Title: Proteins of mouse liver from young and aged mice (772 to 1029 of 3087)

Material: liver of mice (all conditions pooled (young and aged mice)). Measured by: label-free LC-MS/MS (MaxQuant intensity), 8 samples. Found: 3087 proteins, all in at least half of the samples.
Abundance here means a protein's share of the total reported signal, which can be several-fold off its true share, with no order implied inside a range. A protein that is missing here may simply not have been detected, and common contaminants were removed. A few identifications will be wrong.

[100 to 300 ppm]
gene	protein
Acad8	Isobutyryl-CoA dehydrogenase, mitochondrial
Anxa7	Annexin A7
Atad3a	ATPase family AAA domain-containing protein 3A
Bbox1	Gamma-butyrobetaine dioxygenase
Caprin1	Caprin-1
Clybl	Citramalyl-CoA lyase, mitochondrial
Ctnnb1	Catenin beta-1
Cyp2a5/Cyp2a4	Cytochrome P450 2A5
Ddb1	DNA damage-binding protein 1
Eea1	Early endosome antigen 1
Fggy	FGGY carbohydrate kinase domain-containing protein
Hdgf	Hepatoma-derived growth factor
Hnrnpab	Heterogeneous nuclear ribonucleoprotein A/B
Hspa1a/Hspa1b	Heat shock 70 kDa protein 1A
Ide	Insulin-degrading enzyme
Khsrp	Far upstream element-binding protein 2
Lmnb2	Lamin-B2
Man2a1	Alpha-mannosidase 2
Nampt	Nicotinamide phosphoribosyltransferase
Ndufa13	NADH dehydrogenase [ubiquinone] 1 alpha subcomplex subunit 13
Ndufb11	NADH dehydrogenase [ubiquinone] 1 beta subcomplex subunit 11, mitochondrial
Ndufb5	NADH dehydrogenase [ubiquinone] 1 beta subcomplex subunit 5, mitochondrial
Ndufb9	NADH dehydrogenase [ubiquinone] 1 beta subcomplex subunit 9
Ndufc2	NADH dehydrogenase [ubiquinone] 1 subunit C2
Nit1	Deaminated glutathione amidase
Nucb1	Nucleobindin-1
Ppa2	Inorganic pyrophosphatase 2, mitochondrial
Sacm1l	Phosphatidylinositol-3-phosphatase SAC1
Serpina1e	Alpha-1-antitrypsin 1-5
Tdo2	Tryptophan 2,3-dioxygenase
Txnrd2	Thioredoxin reductase 2, mitochondrial
Ugt1a6	UDP-glucuronosyltransferase 1A6

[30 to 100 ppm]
gene_name	description
A1cf	APOBEC1 complementation factor
Abca6	ATP-binding cassette sub-family A member 6
Abcc6	ATP-binding cassette sub-family C member 6
Abce1	ATP-binding cassette sub-family E member 1
Abhd11	sn-1-specific diacylglycerol lipase ABHD11
Acad10	Acyl-CoA dehydrogenase family member 10
Acbd5	Acyl-CoA-binding domain-containing protein 5
Acsf3	Malonate--CoA ligase ACSF3, mitochondrial
Acsm3	Acyl-coenzyme A synthetase ACSM3, mitochondrial
Actr1b	Beta-centractin
Adi1	Acireductone dioxygenase
Afg2a/Katnal2	ATPase family gene 2 protein homolog A
Aimp1	Aminoacyl tRNA synthase complex-interacting multifunctional protein 1
Akr1b7	Aldo-keto reductase family 1 member B7
Amt	Aminomethyltransferase, mitochondrial
Anp32a	Acidic leucine-rich nuclear phosphoprotein 32 family member A
Anxa2	Annexin A2
Aox1	Aldehyde oxidase 1
Ap1b1	AP-1 complex subunit beta-1
Ap2b1	AP-2 complex subunit beta
Apoa4	Apolipoprotein A-IV
Arpc2	Actin-related protein 2/3 complex subunit 2
Arpc3	Actin-related protein 2/3 complex subunit 3
Arpc4	Actin-related protein 2/3 complex subunit 4
As3mt	Arsenite methyltransferase
Atl3	Atlastin-3
Atp1b1	Sodium/potassium-transporting ATPase subunit beta-1
Atp6v1a	V-type proton ATPase catalytic subunit A
Auh	Methylglutaconyl-CoA hydratase, mitochondrial
B2m	Beta-2-microglobulin
Bckdhb	2-oxoisovalerate dehydrogenase subunit beta, mitochondrial
Bclaf1	Bcl-2-associated transcription factor 1
Bsg	Basigin
Btf3	Transcription factor BTF3
Calu	Calumenin
Capzb	F-actin-capping protein subunit beta
Cars1	Cysteine--tRNA ligase, cytoplasmic
Cbr4	3-oxoacyl-[acyl-carrier-protein] reductase
Ccdc47	PAT complex subunit CCDC47
Cdh2	Cadherin-2
Cers2	Ceramide synthase 2
Ces1e	Carboxylesterase 1E
Cfl2	Cofilin-2
Chil3	Chitinase-like protein 3
Cisd1	CDGSH iron-sulfur domain-containing protein 1
Clic4	Chloride intracellular channel protein 4
Clpx	ATP-dependent clpX-like chaperone, mitochondrial
Cnpy2	Protein canopy homolog 2
Col14a1	Collagen alpha-1(XIV) chain
Copb2	Coatomer subunit beta'
Coro1b	Coronin-1B
Cox6b1	Cytochrome c oxidase subunit 6B1
Cox7a2	Cytochrome c oxidase subunit 7A2, mitochondrial
Cp	Ceruloplasmin
Crip2	Cysteine-rich protein 2
Ctnnd1	Catenin delta-1
Ctsz	Cathepsin Z
Cttn	Src substrate cortactin
Cyp4a10	Cytochrome P450 4A10
Ddx39b	Spliceosome RNA helicase Ddx39b
Dglucy	D-glutamate cyclase, mitochondrial
Dhfr	Dihydrofolate reductase
Dnajc3	DnaJ homolog subfamily C member 3
Dnm1l	Dynamin-1-like protein
Dpysl2	Dihydropyrimidinase-related protein 2
Dsp	Desmoplakin
Dstn	Destrin
Echdc1	Ethylmalonyl-CoA decarboxylase
Eif2s1	Eukaryotic translation initiation factor 2 subunit 1
Eif2s3x	Eukaryotic translation initiation factor 2 subunit 3, X-linked
Eif3b	Eukaryotic translation initiation factor 3 subunit B
Eif3e	Eukaryotic translation initiation factor 3 subunit E
Eif3f	Eukaryotic translation initiation factor 3 subunit F
Eif3h	Eukaryotic translation initiation factor 3 subunit H
Eif3l	Eukaryotic translation initiation factor 3 subunit L
Eif4a2	Eukaryotic initiation factor 4A-II
Eif4b	Eukaryotic translation initiation factor 4B
Eif4h	Eukaryotic translation initiation factor 4H
Enpep	Glutamyl aminopeptidase
Erap1	Endoplasmic reticulum aminopeptidase 1
Ethe1	Persulfide dioxygenase ETHE1, mitochondrial
Fabp5	Fatty acid-binding protein 5
Farsb	Phenylalanine--tRNA ligase beta subunit
Fdx1	Adrenodoxin, mitochondrial
Fdxr	NADPH:adrenodoxin oxidoreductase, mitochondrial
Fkbp2	Peptidyl-prolyl cis-trans isomerase FKBP2
Fkbp4	Peptidyl-prolyl cis-trans isomerase FKBP4
G3bp1	Ras GTPase-activating protein-binding protein 1
Gaa	Lysosomal alpha-glucosidase
Gclm	Glutamate--cysteine ligase regulatory subunit
Gmps	GMP synthase [glutamine-hydrolyzing]
Gne	Bifunctional UDP-N-acetylglucosamine 2-epimerase/N-acetylmannosamine kinase
Gphn	Gephyrin
Gstm6	Glutathione S-transferase Mu 6
H2-K1	H-2 class I histocompatibility antigen, K-B alpha chain
Hacd3	Very-long-chain (3R)-3-hydroxyacyl-CoA dehydratase 3
Hdhd3	Haloacid dehalogenase-like hydrolase domain-containing protein 3
Hebp1	Heme-binding protein 1
Hnrnpa1	Heterogeneous nuclear ribonucleoprotein A1
Hnrnpc	Heterogeneous nuclear ribonucleoproteins C1/C2
Hnrnpd	Heterogeneous nuclear ribonucleoprotein D0
Hsd3b5	NADPH-dependent 3-keto-steroid reductase Hsd3b5
Hsdl2	Hydroxysteroid dehydrogenase-like protein 2
Hspg2	Basement membrane-specific heparan sulfate proteoglycan core protein
Hykk	Hydroxylysine kinase
Ido2	Indoleamine 2,3-dioxygenase 2
Ighm	Immunoglobulin heavy constant mu
Isoc1	Isochorismatase domain-containing protein 1
Itgb1	Integrin beta-1
Itih4	Inter alpha-trypsin inhibitor, heavy chain 4
Iyd	Iodotyrosine deiodinase 1
Kars1	Lysine--tRNA ligase
L2hgdh	L-2-hydroxyglutarate dehydrogenase, mitochondrial
Lactb	Serine beta-lactamase-like protein LACTB, mitochondrial
Lars1	Leucine--tRNA ligase, cytoplasmic
Lgmn	Legumain
Lima1	LIM domain and actin-binding protein 1
Lman2	Vesicular integral-membrane protein VIP36
Lmnb1	Lamin-B1
Lonp2	Lon protease homolog 2, peroxisomal
Lypla1	Acyl-protein thioesterase 1
Mapk3	Mitogen-activated protein kinase 3
Mars1	Methionine--tRNA ligase, cytoplasmic
Matr3	Matrin-3
Mavs	Mitochondrial antiviral-signaling protein
Mecr	Enoyl-[acyl-carrier-protein] reductase, mitochondrial
Mia2	Melanoma inhibitory activity protein 2
Mpc1	Mitochondrial pyruvate carrier 1
Mpc2	Mitochondrial pyruvate carrier 2
Myl12b	Myosin regulatory light chain 12B
Myl6	Myosin light polypeptide 6
Myo1b	Unconventional myosin-Ib
Naca	Nascent polypeptide-associated complex subunit alpha, muscle-specific form
Nat8f2	N-acetyltransferase family 8 member 2
Naxd	ATP-dependent (S)-NAD(P)H-hydrate dehydratase
Ndufa3	NADH dehydrogenase [ubiquinone] 1 alpha subcomplex subunit 3
Ndufa6	NADH dehydrogenase [ubiquinone] 1 alpha subcomplex subunit 6
Ndufa7	NADH dehydrogenase [ubiquinone] 1 alpha subcomplex subunit 7
Ndufb6	NADH dehydrogenase [ubiquinone] 1 beta subcomplex subunit 6
Ndufs4	NADH dehydrogenase [ubiquinone] iron-sulfur protein 4, mitochondrial
Ndufs6	NADH dehydrogenase [ubiquinone] iron-sulfur protein 6, mitochondrial
Ndufs8	NADH dehydrogenase [ubiquinone] iron-sulfur protein 8, mitochondrial
Nipsnap3b	Protein NipSnap homolog 3B
Nomo1	BOS complex subunit NOMO1
Nono	Non-POU domain-containing octamer-binding protein
Nsdhl	Sterol-4-alpha-carboxylate 3-dehydrogenase, decarboxylating
Nsfl1c	NSFL1 cofactor p47
Ola1	Obg-like ATPase 1
P01864	Ig gamma-2A chain C region secreted form
Paics	Bifunctional phosphoribosylaminoimidazole carboxylase/phosphoribosylaminoimidazole succinocarboxamide synthetase
Pcbp2	Poly(rC)-binding protein 2
Pdcd6	Programmed cell death protein 6
Phyhd1	Phytanoyl-CoA dioxygenase domain-containing protein 1
Picalm	Phosphatidylinositol-binding clathrin assembly protein
Pmm2	Phosphomannomutase 2
Prodh2	Hydroxyproline dehydrogenase
Prpf8	Pre-mRNA-processing-splicing factor 8
Psma4	Proteasome subunit alpha type-4
Psmb5	Proteasome subunit beta type-5
Psmb6	Proteasome subunit beta type-6
Psmd12	26S proteasome non-ATPase regulatory subunit 12
Psmd13	26S proteasome non-ATPase regulatory subunit 13
Psmd4	26S proteasome non-ATPase regulatory subunit 4
Ptgr2	Prostaglandin reductase 2
Rab5c	Ras-related protein Rab-5C
Rab7a	Ras-related protein Rab-7a
Rad23b	UV excision repair protein RAD23 homolog B
Rap1a	Ras-related protein Rap-1A
Rars1	Arginine--tRNA ligase, cytoplasmic
Rmdn3	Regulator of microtubule dynamics protein 3
Rpl13a	Large ribosomal subunit protein uL13
Rpl23	Large ribosomal subunit protein uL14
Rpl35a	Large ribosomal subunit protein eL33
Rpl36	Large ribosomal subunit protein eL36
Rpl38	Large ribosomal subunit protein eL38
Rpl9	Large ribosomal subunit protein uL6
Rps15a	Small ribosomal subunit protein uS8
Rps21	Small ribosomal subunit protein eS21
Rps24	Small ribosomal subunit protein eS24
Rps26	Small ribosomal subunit protein eS26
Rps28	Small ribosomal subunit protein eS28
RTRAF	RNA transcription, translation and transport factor protein
Samhd1	Deoxynucleoside triphosphate triphosphohydrolase SAMHD1
Sars1	Serine--tRNA ligase, cytoplasmic
Scarb2	Lysosome membrane protein 2
Scly	Selenocysteine lyase
Sec24a	Protein transport protein Sec24A
Sec61a1/Sec61a2	Protein transport protein Sec61 subunit alpha isoform 1
Septin2	Septin-2
Septin7	Septin-7
Serpina1b	Alpha-1-antitrypsin 1-2
Serpinb1a	Leukocyte elastase inhibitor A
Slc10a1	Hepatic sodium/bile acid cotransporter
Slc25a11	Mitochondrial 2-oxoglutarate/malate carrier protein
Slc2a2	Solute carrier family 2, facilitated glucose transporter member 2
Slc38a3	Sodium-coupled neutral amino acid transporter 3
Slco1a1	Solute carrier organic anion transporter family member 1A1
Snrnp200	U5 small nuclear ribonucleoprotein 200 kDa helicase
Sntb1	Beta-1-syntrophin
Snx2	Sorting nexin-2
Srp68	Signal recognition particle subunit SRP68
Srsf1	Serine/arginine-rich splicing factor 1
Srsf3	Serine/arginine-rich splicing factor 3
Ssr4	Translocon-associated protein subunit delta
Stoml2	Stomatin-like protein 2, mitochondrial
Surf4	Surfeit locus protein 4
Syncrip	Heterogeneous nuclear ribonucleoprotein Q
Tagln2	Transgelin-2
Tardbp	TAR DNA-binding protein 43
Tecr	Very-long-chain enoyl-CoA reductase
Timm44	Mitochondrial import inner membrane translocase subunit TIM44
Tmed10	Transmembrane emp24 domain-containing protein 10
Tmem30a	Cell cycle control protein 50A
Tomm70	Mitochondrial import receptor subunit TOM70
Tpmt	Thiopurine S-methyltransferase
Tpr	Nucleoprotein TPR
Tubb5	Tubulin beta-5 chain
Ube2l3	Ubiquitin-conjugating enzyme E2 L3
Ube2n	Ubiquitin-conjugating enzyme E2 N
Upf1	Regulator of nonsense transcripts 1
Urad	2-oxo-4-hydroxy-4-carboxy-5-ureidoimidazoline decarboxylase
Urod	Uroporphyrinogen decarboxylase
Uso1	General vesicular transport factor p115
Vdac2	Non-selective voltage-gated ion channel VDAC2
Vps35	Vacuolar protein sorting-associated protein 35
Ywhah	14-3-3 protein eta